**PE 42:6;O3**

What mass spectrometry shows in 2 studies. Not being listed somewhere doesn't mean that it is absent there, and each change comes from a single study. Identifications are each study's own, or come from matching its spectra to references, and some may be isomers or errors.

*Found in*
- MIA PaCa-2 cells (Homo sapiens): 1 study
- ileum (Mus musculus): 1 study

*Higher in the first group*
- ileum of mice | 9.25 Gy irradiation (day 5) vs not irradiated, control genotype | 2.5× (n=5)
- ileum of mice | 9.25 Gy irradiation (day 5) vs not irradiated, mutant genotype | 2.2× (n=5)